**Equus caballus PGP (Glycerol-3-phosphate phosphatase)**

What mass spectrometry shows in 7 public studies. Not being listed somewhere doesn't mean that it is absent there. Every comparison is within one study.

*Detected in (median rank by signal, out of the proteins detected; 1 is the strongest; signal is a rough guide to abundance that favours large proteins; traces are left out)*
- left atrium | rank 580 of 3100 (3 studies, 430 to 1000)
- left ventricle | rank 680 of 3600 (2 studies, 350 to 1000)
- right atrium | rank 760 of 3900 (2 studies, 440 to 1100)
- seminal plasma | rank 300 of 550 (1 study)
- right ventricle | rank 1000 of 4600 (1 study)
- myofibroblasts | rank 930 of 3200 (1 study)
- superficial digital flexor tendon | rank 1400 of 4600 (1 study)
- common digital extensor tendon | rank 1300 of 3800 (1 study)
- deep digital flexor tendon | rank 1600 of 3900 (1 study)
- articular cartilage | rank 1500 of 3000 (1 study)